# Homo sapiens LYRM7 (Complex III assembly factor LYRM7) [Q5U5X0] (entries 1 to 257 of 514)

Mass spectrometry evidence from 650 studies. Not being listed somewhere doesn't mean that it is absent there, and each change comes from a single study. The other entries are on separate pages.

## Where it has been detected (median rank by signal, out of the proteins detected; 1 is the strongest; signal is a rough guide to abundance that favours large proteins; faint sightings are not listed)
iPSC-derived dopaminergic neurons [#410 of 8800 (1 study)]
interventricular septum [#940 of 5400 (1 study)]
MEG-01 cells [#1100 of 7300 (2 studies, 1000 to 1200)]
SK-N-BE(2)-C cells [#930 of 4700 (1 study)]
bone marrow plasma cells [#860 of 3900 (1 study)]
glioblastoma primary cells [#770 of 3200 (1 study)]
blastocyst [#1100 of 5800 (1 study)]
SU-DIPGXIII cells [#750 of 2600 (1 study)]
microglia [#1300 of 7200 (1 study)]
T-REx-293 cells [#1500 of 8900 (1 study)]
NCI-H660 cells [#1600 of 9500 (1 study)]
Flp-In 293 cells [#1500 of 7700 (1 study)]
soleus muscle [#1200 of 4700 (2 studies, 710 to 1600)]
LNCaP cells [#1400 of 6000 (7 studies, 680 to 2100)]
right atrium [#1300 of 5200 (2 studies, 1200 to 1400)]
MD55A3 cells [#1600 of 7700 (1 study)]
BeWo b30 cells [#1200 of 4000 (1 study)]
sperm [#1100 of 3600 (4 studies, 680 to 4600)]
left atrium [#1400 of 5300 (1 study)]
PEO1 cells [#1600 of 6300 (1 study)]
Merkel cell carcinoma xenograft tumor (Homo sapiens with Mus musculus) [#2100 of 11000 (1 study)]
B-ALL cells [#870 of 1800 (1 study)]
neural progenitor cells [#1800 of 7300 (3 studies, 1500 to 4500)]
GP2d cells [#1700 of 6700 (1 study)]
Ramos cells [#1400 of 4500 (5 studies, 800 to 2100)]
K562 cells [#1600 of 5900 (19 studies, middle half 1300 to 2500)]
QBI-293 cells [#1800 of 7000 (1 study)]
skeletal muscle fibers [#1000 of 2400 (4 studies, 490 to 1600)]
skeletal muscle [#1000 of 2400 (8 studies, middle half 820 to 1300)]
lymphoma cell lines [#2000 of 9100 (1 study)]
HEK293 Flp-In cells [#2000 of 8400 (1 study)]
MCF10A cells [#2000 of 7400 (3 studies, 1600 to 3900)]
neurons [#1700 of 5800 (1 study)]
BE(2)-C cells [#1700 of 5400 (2 studies)]
OVSAHO cells [#1600 of 5000 (1 study)]
H460 cells [#1600 of 4800 (2 studies, 1200 to 2000)]
143B cells [#1600 of 4500 (1 study)]
prostate tumor orthograft (Homo sapiens with Mus musculus) [#1300 of 3000 (1 study)]
frontal cortex [#1700 of 5500 (2 studies, 1500 to 2000)]
left ventricle [#1700 of 5000 (5 studies, 1100 to 2200)]
NCI-H23 cells [#1800 of 6100 (2 studies, 1700 to 2000)]
type 1 skeletal muscle fibers [#1000 of 1900 (1 study)]
HT-1080 cells [#2000 of 6600 (4 studies, 720 to 3200)]
2-cell embryo [#1900 of 6100 (1 study)]
iPSC-derived podocytes [#1400 of 3400 (1 study)]
double-positive cells [#1800 of 5800 (1 study)]
MM.1S cells [#1800 of 5600 (8 studies, middle half 1600 to 2500)]
skin fibroblasts [#2100 of 7300 (2 studies, 300 to 3900)]
mobilized peripheral blood CD34+ cells [#2200 of 8300 (1 study)]
monocyte-derived macrophages [#1900 of 5800 (4 studies, 1600 to 2900)]
RPMI-8226 cells [#1900 of 6200 (2 studies, 1500 to 2400)]
OV231 cells [#2100 of 7200 (1 study)]
MV4-11 cells [#2000 of 6300 (6 studies, 880 to 3200)]
leukemic stem/progenitor cells [#2200 of 7800 (1 study)]
Jurkat cells [#2000 of 6200 (17 studies, middle half 1500 to 2600)]
HMC3 cells [#2200 of 8100 (2 studies, 1400 to 3100)]
left atrial appendage [#1200 of 2200 (1 study)]
right ventricle myocardium [#1300 of 2600 (1 study)]
RD cells [#2200 of 7700 (2 studies, 1800 to 2700)]
left ventricle myocardium [#1100 of 1700 (2 studies, 440 to 1700)]
HEK293 cells [#2000 of 6200 (38 studies, middle half 1600 to 2600)]
CD4+ T cells [#2300 of 7700 (2 studies, 2100 to 2500)]
prostate cancer cells [#2400 of 8400 (2 studies, 2000 to 2700)]
heart [#1700 of 4300 (2 studies, 1400 to 2000)]
451Lu cells [#1600 of 4000 (1 study)]
MOLM-13 cells [#2000 of 5800 (3 studies, 1200 to 2900)]
LPS141 cells [#2100 of 6600 (1 study)]
SK-MEL-147 cells [#2400 of 8000 (1 study)]
HEK293T cells (Homo sapiens with Severe acute respiratory syndrome coronavirus 2) [#1900 of 5200 (1 study)]
LGG275 astrocytoma cells [#2000 of 5300 (1 study)]
induced hepatocytes [#2100 of 5900 (1 study)]
iPSC-derived cardiomyocytes [#2100 of 6200 (5 studies, 700 to 3100)]
iPSC-derived macrophages [#2200 of 6400 (2 studies)]
OVCAR-3 cells [#2600 of 8700 (2 studies, 1600 to 3500)]
HMy2.C1R cells [#2500 of 7700 (1 study)]
germinal vesicle oocytes [#2200 of 6000 (1 study)]
RH36 cells [#1800 of 4300 (1 study)]
patient-derived glioblastoma cells [#1800 of 4100 (1 study)]
HMEC-1 cells [#1600 of 3300 (1 study)]
stem cell-derived islets [#1900 of 4700 (1 study)]
HepaRG cells [#1400 of 2400 (1 study)]
Huh7 cells (Homo sapiens with MERS coronavirus) [#2400 of 6900 (1 study)]
GSC456 glioblastoma stem cells [#2400 of 7000 (1 study)]
HEK293A cells [#1900 of 4400 (1 study)]
A2780 cells [#2500 of 7300 (3 studies, 2200 to 3700)]
SU.86.86 cells [#2600 of 7900 (1 study)]
colon cancer cells [#2300 of 6100 (1 study)]
MIA PaCa-2 cells [#2100 of 5200 (9 studies, middle half 1300 to 2900)]
iPSC-derived midbrain dopaminergic neurons [#2400 of 6800 (2 studies, 1700 to 3100)]
BLM cells [#2600 of 7700 (1 study)]
SW480 and SW620 cells [#1800 of 3700 (1 study)]
SK-N-BE(2) cells [#2400 of 6600 (2 studies, 930 to 3900)]
22Rv1 cells [#2100 of 5100 (8 studies, middle half 940 to 2600)]
Huh7 cells [#2600 of 7500 (8 studies, middle half 2200 to 2700)]
iPSC-derived neurons [#2400 of 6800 (6 studies, 2200 to 3700)]
CD8+ CAR-T cells [#2400 of 6400 (1 study)]
H1299 cells [#2600 of 7300 (3 studies, 2200 to 3600)]
HCT-15 cells [#2300 of 5900 (2 studies, 1200 to 3400)]
RC-K8 cells [#2700 of 7800 (1 study)]
HaCaT cells [#2500 of 7100 (4 studies, 1900 to 3400)]
DLD-1 cells [#2200 of 5200 (6 studies, 1800 to 3200)]
CuFi-5 cells [#1800 of 3700 (1 study)]
T-ALL cells [#2100 of 4800 (2 studies, 1300 to 2900)]
T47D cells [#2100 of 4800 (5 studies, 1700 to 3500)]
iPSC-derived endothelial cells [#2500 of 6700 (1 study)]
muscle-tendon tissue [#1700 of 3000 (1 study)]
iPSC-derived astrocytes [#2500 of 6800 (4 studies, 1900 to 3700)]
jejunal enterocytes [#2400 of 6200 (1 study)]
EBC-1 cells [#2200 of 5000 (2 studies, 1500 to 2900)]
Ishikawa cells [#2600 of 6800 (1 study)]
fibroblasts [#2700 of 7600 (1 study)]
OCI-AML2 cells [#2100 of 4400 (2 studies, 1100 to 3100)]
HEK293T cells [#2300 of 5500 (31 studies, middle half 1600 to 2500)]
THP-1 cells [#2400 of 6000 (11 studies, middle half 2100 to 3500)]
NCI-H1975 cells [#2800 of 7900 (1 study)]
pancreatic cancer cells [#2000 of 4000 (1 study)]
LUHMES cells [#2200 of 4700 (2 studies, 2100 to 2200)]
Huh-7 Lunet cells [#1600 of 2700 (1 study)]
LS180 cells [#3300 of 11000 (1 study)]
A431 cells [#2800 of 7900 (3 studies, 1600 to 2900)]
A375R cells [#2400 of 5600 (1 study)]
naive pluripotent stem cells [#2100 of 4300 (1 study)]
teratoma [#1800 of 3400 (1 study)]
heart left ventricle [#2600 of 6800 (2 studies, 2200 to 3000)]
HSMM-C3 cells [#2100 of 4100 (1 study)]
adipocytes [#1800 of 3000 (1 study)]
myocardium [#1700 of 2800 (1 study)]
choroid plexus organoids [#2600 of 6300 (1 study)]
mammary epithelial and breast cancer cell lines [#2100 of 4300 (1 study)]
differentiated neural progenitor cells [#2500 of 5900 (1 study)]
VL-17A cells [#2500 of 6100 (1 study)]
ME-1 cells [#2500 of 5800 (1 study)]
1321N1 cells [#3400 of 11000 (1 study)]
kidney organoids [#1900 of 3400 (1 study)]
brain [#2200 of 4700 (3 studies, 1200 to 3500)]
neural stem cells [#3000 of 8400 (2 studies, 2600 to 3400)]
MOLT-16 cells [#1900 of 3400 (1 study)]
SK-MEL-28 cells [#3400 of 11000 (1 study)]
HAP1 cells [#2800 of 7100 (9 studies, middle half 2500 to 3800)]
H4 neuroglioma cells [#1900 of 3500 (1 study)]
KM12C cells [#2700 of 6800 (1 study)]
occipital artery [#2200 of 4200 (1 study)]
right atrial appendage [#2100 of 3900 (1 study)]
neutrophils [#1700 of 2500 (1 study)]
OV81.2 cells [#2900 of 7200 (1 study)]
PC-3 cells [#2900 of 7500 (5 studies, 1700 to 3500)]
VCaP cells [#2700 of 6300 (2 studies, 2000 to 3400)]
Huh7 xenograft tumor (Homo sapiens with Mus musculus) [#2300 of 4400 (1 study)]
Kasumi-1 cells [#2600 of 5900 (1 study)]
RS4;11 cells [#2600 of 5800 (1 study)]
MOLT-4 cells [#2500 of 5600 (2 studies, 2300 to 2800)]
SW1463 cells [#3200 of 8600 (1 study)]
pancreatic neuroendocrine neoplasm [#2800 of 7000 (1 study)]
KARPAS-45 cells [#2000 of 3400 (1 study)]
pelvis bone marrow [#2500 of 5500 (1 study)]
MCF-7 cells [#2800 of 6900 (13 studies, middle half 2000 to 3700)]
SK-MEL-239 cells [#2300 of 4700 (1 study)]
SK-MEL-2 cells [#2800 of 6600 (1 study)]
bladder cancer cell lines [#2400 of 4900 (1 study)]
HPNE cells [#2400 of 4900 (1 study)]
granulosa cells [#2300 of 4600 (3 studies, 1600 to 2600)]
A431/CCKBR cells [#2100 of 3500 (1 study)]
hepatic progenitor cells [#2000 of 3400 (1 study)]
SIG-M5 cells [#2700 of 5800 (1 study)]
cardiac organoids [#2500 of 5100 (2 studies, 1800 to 3100)]
JHOC-5 cells [#2900 of 6900 (2 studies, 2800 to 3000)]
LS174T cells [#2400 of 4700 (2 studies)]
THP-1 macrophages [#2600 of 5500 (4 studies, 1800 to 3500)]
NBL-S cells [#2200 of 3900 (1 study)]
alveolar type 2 epithelial cells [#1800 of 2600 (1 study)]
CD8+ T cells [#1900 of 2900 (1 study)]
HSC-6 cells [#2000 of 3200 (1 study)]
hippocampus [#2300 of 4200 (3 studies, 2200 to 3300)]
giant cell tumor of bone cells [#3000 of 7000 (1 study)]
osteosarcoma cells [#3000 of 7100 (1 study)]
U2OS cells [#2900 of 6600 (9 studies, middle half 2100 to 3900)]
cholangiocytes [#3100 of 7500 (1 study)]
SUP-T1 cells [#2000 of 3100 (1 study)]
P12-ICHIKAWA cells [#2100 of 3300 (1 study)]
jejunal enteroids [#2900 of 6700 (1 study)]
vertebra bone marrow [#2700 of 5400 (1 study)]
UT-7 cells [#2800 of 5900 (1 study)]
HT-29 cells [#3100 of 7500 (5 studies, 1900 to 4000)]
keratinocytes [#2400 of 4200 (4 studies, 1800 to 2900)]
AML cells [#2800 of 6000 (3 studies, 920 to 3100)]
CCRF-CEM cells [#2200 of 3600 (1 study)]
OMM2.5 cells [#2100 of 3400 (1 study)]
SK-N-SH cells [#2100 of 3300 (1 study)]
SCC-25 cells [#2100 of 3300 (1 study)]
KYSE-270 cells [#3300 of 8300 (1 study)]
kidney [#2000 of 2900 (1 study)]
IMR-90 cells [#3200 of 7500 (1 study)]
KURAMOCHI cells [#2600 of 5100 (1 study)]
hepatocyte spheroids [#2100 of 3200 (1 study)]
LX-2 cells [#3200 of 7300 (2 studies, 2600 to 3800)]
induced neurons [#3200 of 7600 (3 studies, 2200 to 4500)]
lung adenocarcinoma cells [#3100 of 7100 (2 studies, 2400 to 3900)]
RKO cells [#2900 of 6300 (4 studies, 2200 to 3300)]
iPSC-derived midbrain progenitor cells [#3000 of 6700 (1 study)]
HUVEC [#3200 of 7500 (4 studies, 1700 to 5000)]
colorectal cancer organoids [#3000 of 6400 (1 study)]
N/TERT-1 keratinocytes [#3100 of 6900 (1 study)]
92-1 cells [#2000 of 2900 (1 study)]
A375 cells [#2900 of 6200 (8 studies, middle half 2400 to 3200)]
HCT116 cells [#2900 of 5900 (18 studies, middle half 2400 to 3300)]
A549-ACE2 cells [#2800 of 5400 (2 studies, 2500 to 3000)]
KM12SM cells [#3100 of 6700 (1 study)]
induced pluripotent stem cells [#3300 of 7800 (11 studies, middle half 2700 to 3900)]
MM6 cells [#2900 of 5900 (1 study)]
ALL-SIL cells [#2200 of 3300 (1 study)]
diffuse intrinsic pontine glioma cells [#2200 of 3300 (1 study)]
cortical organoids [#2800 of 5500 (2 studies, 2300 to 3300)]
hippocampal graft (Homo sapiens with Mus musculus) [#3300 of 7600 (1 study)]
HepG2 cells [#3200 of 7200 (15 studies, middle half 2200 to 4000)]
cardiac microtissue [#2200 of 3300 (1 study)]
low-grade serous ovarian carcinoma cell lines [#2800 of 5500 (1 study)]
HPAF-II cells [#2700 of 4900 (1 study)]
cerebellum [#2400 of 3800 (1 study)]
pericytes (Homo sapiens with Severe acute respiratory syndrome coronavirus 2) [#3100 of 6500 (1 study)]
JeKo-1 cells [#2900 of 5500 (1 study)]
cerebral cortex [#2900 of 5500 (3 studies, 1800 to 3500)]
NCI-H2030 cells [#3100 of 6200 (1 study)]
JJN-3 cells [#3600 of 8400 (1 study)]
MDA-MB-231 cells [#3100 of 6400 (11 studies, middle half 2900 to 4200)]
OVCAR-8 cells [#3000 of 6000 (1 study)]
ML-2 cells [#3000 of 5800 (1 study)]
SK-N-SH cells (Homo sapiens with Japanese encephalitis virus) [#2200 of 3200 (1 study)]
ES-2 cells [#2700 of 4800 (1 study)]
SK-N-SH cells (Homo sapiens with West Nile virus) [#2200 of 3200 (1 study)]
NIH:OVCAR-3 cells [#2800 of 4900 (1 study)]
TT cells [#3500 of 8100 (1 study)]
AsPC-1 cells [#2500 of 4000 (1 study)]
HUVEC-CS cells [#3000 of 5900 (1 study)]
QH cells [#2400 of 3500 (1 study)]
RPE-1 cells [#2700 of 4600 (1 study)]
Caco-2 cells [#2800 of 4900 (4 studies, 990 to 3200)]
293T cells [#2900 of 5400 (2 studies, 2100 to 3800)]
UM-UC-3 cells [#2900 of 5200 (1 study)]
hematopoietic stem cells [#2400 of 3500 (1 study)]
LP-1 cells [#3600 of 8100 (1 study)]
colon goblet cells [#3300 of 6800 (1 study)]
medulloblastoma tumor [#3600 of 8300 (1 study)]
imBMEP-A cells [#2400 of 3500 (1 study)]
SD-1 cells [#3000 of 5700 (1 study)]
GAMG cells [#3400 of 7000 (2 studies, 2500 to 4200)]
THP-1 cells (Homo sapiens with Semliki Forest virus) [#2800 of 4900 (1 study)]
intracellular in epithelial cells (Pseudomonas aeruginosa with Homo sapiens) [#2600 of 4200 (1 study)]
skin organoid epidermis [#3400 of 7100 (1 study)]
OCI-AML5 cells [#3100 of 5900 (1 study)]
premotor cortex [#2500 of 3700 (1 study)]
A549-ACE2 cells (Homo sapiens with Severe acute respiratory syndrome coronavirus 2) [#3000 of 5400 (2 studies, 2600 to 3400)]
jejunal mucosa [#3300 of 6400 (1 study)]
KM12L4a cells [#3100 of 5600 (1 study)]
breast tumor [#2800 of 4700 (2 studies, 2700 to 2900)]
NLF cells [#2500 of 3600 (1 study)]
Caco-2 cells (Homo sapiens with Severe acute respiratory syndrome coronavirus 2) [#2800 of 4700 (2 studies, 2800 to 2900)]
embryoid bodies [#3500 of 7200 (1 study)]